**LOC100277079, Calcium-binding EF-hand family protein in Zea mays**

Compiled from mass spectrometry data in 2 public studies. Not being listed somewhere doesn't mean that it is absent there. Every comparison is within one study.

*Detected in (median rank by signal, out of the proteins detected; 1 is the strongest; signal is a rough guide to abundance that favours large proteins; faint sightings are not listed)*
  leaf  rank 1200 of 1700 (1 study)
  root  rank 2600 of 5200 (1 study)

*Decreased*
  water stress vs well-watered [leaves of drought-sensitive popcorn inbred line L61 (Zea mays var. everta)]: 1.9-fold (n=3)